Title: RNR1 – Ribonucleoside-diphosphate reductase in Candida albicans

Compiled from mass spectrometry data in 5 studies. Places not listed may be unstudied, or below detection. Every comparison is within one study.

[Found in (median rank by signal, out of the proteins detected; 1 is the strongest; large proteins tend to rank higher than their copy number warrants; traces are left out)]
- cultured cells: no. 430 of 3600 (3 studies, 410 to 430)
- bone marrow-derived macrophages (Mus musculus with Candida albicans): no. 1800 of 9300 (1 study)

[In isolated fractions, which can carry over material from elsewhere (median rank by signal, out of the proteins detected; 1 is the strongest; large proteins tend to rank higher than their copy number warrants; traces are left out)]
- cultured cells, mitochondria: no. 110 of 2000 (1 study)

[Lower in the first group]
- YNB-NAG vs YNB minimal medium — Candida albicans SC5314 cells — 2-fold (n=4)
- Lee medium vs YNB minimal medium — Candida albicans SC5314 cells — 2.3-fold (n=4)
- Spider medium vs YNB minimal medium — Candida albicans SC5314 cells — 1.7-fold (n=4)